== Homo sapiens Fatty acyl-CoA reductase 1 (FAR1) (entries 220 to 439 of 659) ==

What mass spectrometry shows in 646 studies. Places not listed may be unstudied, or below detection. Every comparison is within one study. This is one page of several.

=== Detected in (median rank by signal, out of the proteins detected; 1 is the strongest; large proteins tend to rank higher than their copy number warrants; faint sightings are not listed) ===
OE19 cells [rank 2300 of 3200 (1 study)]
A375 cells [rank 3100 of 6100 (9 studies, middle half 2000 to 3200)]
SH-SY5Y cells [rank 3500 of 8000 (10 studies, middle half 2600 to 3800)]
induced neurons [rank 3700 of 8700 (2 studies, 2800 to 4600)]
OVCAR-8 cells [rank 3200 of 6600 (1 study)]
Ewing sarcoma cells [rank 3400 of 7300 (1 study)]
LX-2 cells [rank 3400 of 7300 (2 studies, 3200 to 3600)]
vertebra [rank 3000 of 5700 (1 study)]
dermal microvascular endothelial cells [rank 3300 of 6700 (2 studies, 2900 to 3700)]
JHOC-5 cells [rank 3300 of 6900 (2 studies, 3200 to 3400)]
microglia [rank 3400 of 7200 (1 study)]
T24 cells [rank 3100 of 5700 (3 studies, 1600 to 3400)]
OCI-AML2 cells [rank 2900 of 5200 (2 studies, 2000 to 3900)]
cerebral organoids [rank 2900 of 5100 (2 studies, 2700 to 3100)]
trophectoderm-like cells [rank 3800 of 8600 (1 study)]
ovarian clear cell carcinoma cells [rank 3200 of 6100 (1 study)]
PANC-1 cells [rank 3500 of 7200 (4 studies, 1400 to 4400)]
OV81.2 cells [rank 3500 of 7200 (1 study)]
skin fibroblasts [rank 2900 of 5000 (4 studies, 2100 to 4600)]
fibroblasts (Homo sapiens with human cytomegalovirus) [rank 3300 of 6600 (1 study)]
prostate cancer organoids [rank 3500 of 7100 (1 study)]
ARPE-19 cells [rank 3800 of 8300 (1 study)]
iPSC-derived cardiomyocytes [rank 3300 of 6500 (3 studies, 2400 to 5200)]
aortic endothelial cells [rank 3300 of 6100 (2 studies, 2400 to 4100)]
neural progenitor cells [rank 3600 of 7300 (3 studies, 3000 to 3800)]
LM2 cells [rank 3600 of 7400 (1 study)]
NCI-H660 cells [rank 4100 of 9500 (1 study)]
Flp-In 293 cells [rank 3700 of 7700 (1 study)]
granulosa cells [rank 3000 of 5200 (2 studies, 2800 to 3200)]
A549-ACE2 cells (Homo sapiens with Severe acute respiratory syndrome-related coronavirus) [rank 3200 of 5700 (1 study)]
HPNE cells [rank 3000 of 4900 (1 study)]
kidney endothelial cells [rank 3900 of 8500 (1 study)]
cardiac endothelial cells [rank 3900 of 8400 (1 study)]
ChiPS4 cells [rank 2600 of 3900 (1 study)]
SKOV3-IP1 cells [rank 3300 of 6300 (1 study)]
HCT-15 cells [rank 3100 of 5400 (1 study)]
AC16 cells [rank 3400 of 6500 (2 studies, 2600 to 4200)]
PC-3 cells [rank 3700 of 7500 (5 studies, 2900 to 3800)]
pluripotent stem cells [rank 3200 of 5600 (1 study)]
pelvis bone marrow [rank 3200 of 5500 (1 study)]
HaCaT cells (Homo sapiens with Human alphaherpesvirus 1) [rank 3500 of 6600 (1 study)]
K562 cells [rank 3600 of 7000 (15 studies, middle half 3100 to 4200)]
SK-N-BE(2)-C cells [rank 3000 of 4700 (1 study)]
brain endothelial cells [rank 4000 of 8500 (1 study)]
NCI-H1975 cells [rank 3900 of 7900 (1 study)]
HSMM-C3 cells [rank 2800 of 4100 (1 study)]
22Rv1 cells [rank 3500 of 6300 (4 studies, 2300 to 4700)]
HUVEC-CS cells [rank 3400 of 5900 (1 study)]
HFFF-TERT fibroblasts (Homo sapiens with Vaccinia virus) [rank 3700 of 6900 (2 studies, 3600 to 3800)]
blood outgrowth endothelial cells [rank 4000 of 8300 (1 study)]
iPSC-derived cortical neurons [rank 3000 of 4600 (1 study)]
HPAC cells [rank 3500 of 6100 (1 study)]
SIG-M5 cells [rank 3400 of 5800 (1 study)]
HepG2 cells [rank 4000 of 8200 (3 studies, 2200 to 4600)]
ML-2 cells [rank 3400 of 5800 (1 study)]
valve interstitial cells [rank 3900 of 7600 (1 study)]
iPSC-derived microglia [rank 3700 of 6700 (2 studies, 3000 to 4300)]
monocyte-derived macrophages [rank 3400 of 5900 (3 studies, 2000 to 3600)]
HFF-1 cells (Homo sapiens with Human betaherpesvirus 5) [rank 3200 of 5100 (1 study)]
lung endothelial cells [rank 4200 of 8500 (1 study)]
NCI-H2030 cells [rank 3400 of 5600 (2 studies, 2600 to 4200)]
U937 cells [rank 3300 of 5400 (2 studies, 2300 to 4400)]
myotubes [rank 3200 of 4800 (1 study)]
N/TERT keratinocytes [rank 3100 of 4700 (1 study)]
hTERT RPE-1 cells [rank 3800 of 7100 (1 study)]
KG-1 cells [rank 3500 of 6000 (1 study)]
HFFF-TERT fibroblasts [rank 3800 of 6900 (2 studies, 3500 to 4100)]
Mast97 cells [rank 4300 of 8700 (1 study)]
intestinal epithelial cell monolayers [rank 3400 of 5500 (1 study)]
placenta barrier model [rank 3900 of 7200 (1 study)]
NIH:OVCAR-3 cells [rank 3300 of 4900 (1 study)]
HFFF-TERT fibroblasts (Homo sapiens with human cytomegalovirus) [rank 3500 of 5800 (1 study)]
cervical squamous cell carcinoma cells [rank 3700 of 6300 (1 study)]
LM3 cells [rank 3400 of 5300 (1 study)]
KM12C cells [rank 3800 of 6800 (1 study)]
DU145 cells [rank 3700 of 6200 (2 studies)]
HUVEC [rank 4100 of 7500 (4 studies, 2600 to 4800)]
OCI-AML5 cells [rank 3600 of 5900 (1 study)]
LGG275 astrocytoma cells [rank 3500 of 5300 (1 study)]
hepatic stellate cells [rank 3800 of 6400 (1 study)]
breast tumor [rank 3900 of 6700 (1 study)]
SW1463 cells [rank 4400 of 8600 (1 study)]
bronchial epithelial cells [rank 3500 of 5500 (1 study)]
CaOV3 cells [rank 3400 of 5000 (1 study)]
Merkel cell carcinoma xenograft tumor (Homo sapiens with Mus musculus) [rank 4900 of 11000 (1 study)]
melanoma [rank 4100 of 7400 (2 studies, 3800 to 4400)]
AML cells [rank 3700 of 6000 (3 studies, 2800 to 4100)]
iPSC-derived myoblasts [rank 3600 of 5700 (1 study)]
renal proximal tubular epithelial cells [rank 3800 of 6400 (1 study)]
OECM-1 cells [rank 4000 of 6700 (1 study)]
MAST109 cells [rank 4500 of 8700 (1 study)]
induced hepatocytes [rank 3700 of 5900 (1 study)]
renal proximal tubular epithelial cells (Homo sapiens with BK polyomavirus) [rank 3900 of 6400 (1 study)]
iPSC-derived dopaminergic neurons [rank 4600 of 8800 (1 study)]
RKO cells [rank 4100 of 7000 (3 studies, 3300 to 4100)]
UM-UC-3 cells [rank 3500 of 5200 (1 study)]
peripheral blood leukemia cells [rank 3700 of 5600 (1 study)]
KCNR cells [rank 4600 of 8700 (1 study)]
IGROV1 cells [rank 3500 of 5200 (1 study)]
double-positive cells [rank 3700 of 5800 (1 study)]
skull [rank 3500 of 5100 (1 study)]
iPSC-derived endothelial cells [rank 4000 of 6700 (1 study)]
Huh7 cells (Homo sapiens with Severe acute respiratory syndrome coronavirus 2) [rank 4300 of 7600 (1 study)]
neurons [rank 3800 of 5800 (1 study)]
TIG-3 cells [rank 4000 of 6700 (1 study)]
BJ-5ta cells [rank 4000 of 6400 (1 study)]
umbilical vein endothelial cells [rank 3800 of 5900 (3 studies, 1600 to 4500)]
U1 cells (Homo sapiens with Human immunodeficiency virus 1) [rank 4000 of 6400 (1 study)]
NB4 cells [rank 3900 of 6000 (1 study)]
lymphoma cell lines [rank 4800 of 9100 (1 study)]
kidney tubular epithelial cells [rank 4800 of 9200 (1 study)]
RC-K8 cells [rank 4500 of 7800 (1 study)]
A549 cells (Homo sapiens with Influenza B virus) [rank 3700 of 5300 (1 study)]
telencephalic organoids [rank 3900 of 5900 (1 study)]
KM12SM cells [rank 4100 of 6700 (1 study)]
SKM-1 cells [rank 3900 of 6000 (1 study)]
PL-21 cells [rank 3900 of 5700 (1 study)]
liver endothelial cells [rank 4700 of 8400 (1 study)]
HFFF-TERT fibroblasts (Homo sapiens with Human betaherpesvirus 5) [rank 4300 of 7000 (2 studies, 3700 to 4900)]
EOL-1 cells [rank 4000 of 5900 (1 study)]
VCaP cells [rank 4400 of 7100 (1 study)]
retinal pigment epithelium [rank 4400 of 7100 (1 study)]
Mono-Mac-6 cells [rank 4100 of 6000 (1 study)]
cancer-associated fibroblasts [rank 4200 of 6400 (1 study)]
TEX cells [rank 4400 of 6800 (1 study)]
fibroblasts (Homo sapiens with Murine respirovirus) [rank 4700 of 7300 (1 study)]
hESC-derived organoids [rank 4600 of 7200 (1 study)]
iPSC-derived neural cells [rank 5000 of 8300 (1 study)]
JJN-3 cells [rank 5100 of 8400 (1 study)]
HMy2.C1R cells [rank 4900 of 7700 (1 study)]
endothelial colony forming cells [rank 5100 of 8300 (1 study)]
iPSC-derived midbrain progenitor cells [rank 4600 of 6700 (1 study)]
organotypic epidermis [rank 4700 of 6700 (1 study)]
BE(2)-C cells [rank 4900 of 7400 (1 study)]
MFM223 and MDA-MB-231 cells [rank 4800 of 6900 (1 study)]
iPSC-derived astrocytes (Homo sapiens with JC polyomavirus) [rank 5100 of 7600 (1 study)]
prefrontal cortex [rank 5500 of 8500 (1 study)]
lung [rank 5600 of 8800 (3 studies, 2000 to 7200)]
OPM-2 cells [rank 5400 of 8100 (1 study)]
LP-1 cells [rank 5400 of 8100 (1 study)]
leukemic stem/progenitor cells [rank 5400 of 7800 (1 study)]

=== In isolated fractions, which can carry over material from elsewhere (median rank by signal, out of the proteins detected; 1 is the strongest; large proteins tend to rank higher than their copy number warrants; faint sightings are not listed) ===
lung adenocarcinoma cell lines, membranes [rank 130 of 2200 (1 study)]
HEK293T cells, REEP5-positive ER membrane vesicles [rank 250 of 3700 (1 study)]
RT4 cells, amyloid fraction [rank 200 of 1300 (1 study)]
SUM159PT cells, lipid droplets [rank 150 of 620 (1 study)]
HAP1 cells, mitochondria [rank 450 of 2700 (1 study)]
IMR-90 cells, insoluble fraction [rank 760 of 7300 (1 study)]
HEK293T cells, microsomes [rank 730 of 6400 (1 study)]
THP-1 macrophages, lipid droplets [rank 380 of 1600 (1 study)]
glioblastoma cells, mitochondria-associated membranes [rank 900 of 7500 (1 study)]
PNT2 cells, membranes [rank 580 of 3000 (1 study)]
NB-EBC1 cells, plasma membrane [rank 790 of 5000 (1 study)]
HEK293 cells, mitochondria [rank 930 of 6900 (3 studies, 870 to 1300)]
HEK293T cells, SEC61b-positive ER membrane vesicles [rank 460 of 1700 (1 study)]
SHEP21N cells, membranes [rank 680 of 3200 (1 study)]
HEK293 cells, polysome fractions 9-10 [rank 650 of 2900 (1 study)]
induced pluripotent stem cells, mitochondria-enriched membranes [rank 750 of 3300 (1 study)]
A549 cells, early endosomes (Homo sapiens with Influenza A virus) [rank 1100 of 7400 (1 study)]
MM.1S cells, cell surface [rank 770 of 2900 (1 study)]
myoblasts, membranes [rank 780 of 3000 (1 study)]
SK-BR-3 cells, membranes [rank 720 of 2500 (1 study)]
metastatic melanoma tissue, extracellular vesicles [rank 1100 of 6000 (1 study)]
HEK293F cells, microsomes [rank 890 of 3500 (1 study)]
NGP cells, plasma membrane [rank 1100 of 5500 (1 study)]
HCT116 cells, membranes [rank 1100 of 3800 (1 study)]
rhabdomyosarcoma cells, membranes [rank 1200 of 4500 (1 study)]
NLF cells, plasma membrane [rank 1300 of 4300 (1 study)]

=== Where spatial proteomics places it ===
peroxisome [U2OS cells, Flp-In 293 cells, MRC-5 cells, fibroblasts, HEK293 cells, THP-1 cells, iNeurons, CFBE41o- cells]

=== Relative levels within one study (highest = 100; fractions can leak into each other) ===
pleura cancer cell lines 100, upper aerodigestive tract cancer cell lines 81, urinary tract cancer cells 69, pancreas cancer cell lines 61, down to liver cancer cell lines 18
SK-BR-3 cells 100, LCC2 cells 54, HCC1569 cells 38, HCC1954 cells 31, down to HCC70 cells 23
liver sinusoidal endothelial cells 100, Kupffer cells 70, hepatic stellate cells 27
RKO cells 100, induced pluripotent stem cells 94, HT-29 cells 51
embryonic stem cells 100, foreskin fibroblasts 68, embryoid bodies 54
embryonic stem cells 100, foreskin fibroblasts 66, embryoid bodies 45
KOPN-8 cells cell surface 100, REH cells cell surface 79, EBV B lymphoblastoid cells cell surface 37, RS4;11 cells cell surface 35, down to BEL-1 cells cell surface 31
HL-60 cells 100, MOLM-13 cells 59, MV4-11 cells 58, PLB-985 cells 50, down to ME-1 cells 8
G-361 cells 100, SH-4 cells 93, SK-MEL-1 cells 90, A375 cells 76, down to RPMI-7951 cells 46
MOLT-16 cells 100, MOLT-13 cells 97, CCRF-HSB-2 cells 87, MOLT-17 cells 78, down to DND-41 cells 13
KYSE-270 cells 100, SU.86.86 cells 63, COR-L24 cells 48, TT cells 34
PNT2 cells membranes 100, SK-BR-3 cells membranes 78, Caco-2 cells membranes 12
fractions of trophectoderm stem cells: nanovesicles 100, whole 26
HEK293T cells 100, HCT116 cells 88, U2OS cells 65, RPE1 cells 49
PLC/PRF/5 cells 100, HLF cells 81, PH5CH hepatocytes 53, HuH-6 cells 49, down to Hep3B cells 15
SK-MEL-147 cells 100, A431 cells 84, BLM cells 61, Jurkat cells 58, down to K562 cells 21
AsPC-1 cells 100, Panc 10.05 cells 35, MIA PaCa-2 cells 34, PANC-1 cells 32, down to HPAC cells 24
GAMG cells 100, A549 cells 54, MCF7 cells 32, U2OS cells 15, down to Jurkat cells 7
PLC/PRF/5 cells 100, HLF cells 81, PH5CH cells 53, PH5CH-LTm cells 52, down to Hep3B cells 15
A2780 cells 100, NIH:OVCAR-3 cells 50, JHOC-5 cells 49, CaOV3 cells 47, down to OVSAHO cells 16
fractions of HEK293T cells: REEP5-positive ER membrane vesicles 100, microsomes 31, whole 12
fractions of HEK293T cells: SEC61b-positive ER membrane vesicles 100, microsomes 51, whole 29
fractions of MDA-MB-231 cells: blebbisomes 100, large extracellular vesicles 62, motile vesicles 45, small extracellular vesicles 14

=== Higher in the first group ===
human A673 Ewing sarcoma cells; 3D culture vs 2D adherent culture, control shGFP cells: 1.6x (n=3)
differentiated polarized monolayers of human ARPE-19 cells; LPS (24 h) vs untreated: 2.1x (n=3)
primary B cells isolated from human peripheral blood and cultured; EBV infection (2 days) vs uninfected: 3.5x (n=3)
primary B cells isolated from human peripheral blood and cultured; EBV infection (4 days) vs uninfected: 2.6x (n=3)
primary B cells isolated from human peripheral blood and cultured; EBV infection (7 days) vs uninfected: 2.5x (n=3)
human BxPC-3 pancreatic ductal adenocarcinoma cells; RS-35d (20 µM, 24 h) vs DMSO vehicle: 1.6x (n=3)
extracellular vesicles isolated from the interstitium of human colon tissue; colon tumour vs non-tumour mucosa: 1.7x (n=10)
primary human coronary artery endothelial cells cultured for 7 days; 1% O2 vs 20% O2 for 7 days: 1.7x (n=5)
cultured human cells; Toxoplasma gondii infection vs uninfected: 1.5x (n=6)
cultured human cells (FamC set); Torin plus ATR inhibitor vs Torin alone: 1.6x (n=4)
adipocytes differentiated in culture from stromal vascular fraction cells of human subcutaneous adipose tissue; rosiglitazone vs solvent control: 2.4x (n=7)
human HCT116 colorectal cancer cells; BRG1 knockout after 8 months vs early time point: 1.5x (n=2)
human HCT116 colon cancer cells; 0.2 mM palmitic acid (24 h) vs BSA vehicle: 2.1x (n=6)
human HCT116 colorectal cancer cells; CSC-enriched spheroids in serum-free 3D culture vs adherent parental cells in serum-containing medium: 9.8x (n=3)
human HCT15 colon cancer cells; 0.2 mM palmitic acid (24 h) vs BSA vehicle: 2.7x (n=6)
human HEK293 cells; MFN2-FLAG re-expression vs MFN2 knockout: 1.9x (n=5)
human HEK293T cells; MG132 vs DMSO in cysteine-free medium: 2.1x (n=4)
human HT-1080 fibrosarcoma cells; RSL3 vs vehicle (DMSO): 1.9x (n=3)
proliferative early-passage human IMR90 lung fibroblasts; serum starvation (0.01% FBS, 1 day) vs complete medium: 1.9x (n=3)
human induced pluripotent stem cells 201B7 vs human dermal fibroblasts HDF1388 in culture; iPSC 201B7 vs parental dermal fibroblasts: 1.6x (n=3)
human Ff-I01 iPSCs differentiated into hepatocyte-like cells in 2D culture; day 4 of differentiation vs day 0 iPSCs: 2.1x (n=2)
human Ff-I01 iPSCs differentiated into hepatocyte-like cells in 2D culture; day 7 of differentiation vs day 0 iPSCs: 1.3x (n=3)
human Ff-I01 iPSCs differentiated into hepatocyte-like cells in 2D culture; day 11 of differentiation vs day 0 iPSCs: 1.5x (n=3)
human Ff-I01 iPSCs differentiated into hepatocyte-like cells in 2D culture; day 13 of differentiation vs day 0 iPSCs: 2.8x (n=3); this study has 2 more such comparisons
human K562 leukemia cells; CDS2 knockout vs control sgRNA: 4.5x (n=4)
lysosomes isolated by Lyso-IP from human K562 CRISPRi cells (total lysosomal extract); ATP6V1E1 knockdown vs non-targeting control: 1.9x (n=3)
immortalized human KM155C25 skeletal muscle satellite cells; differentiation day 4 (96 h) vs proliferating myoblasts (day -1): 1.6x (n=3)
human LX2 hepatic stellate cells; A-83-01 vs no inhibitor, both with TGFb: 1.7x (n=3)
human MCF7 breast cancer cells; long-term estrogen-deprived (LTED) vs parental, both serum-starved and unstimulated: 2.5x (n=3)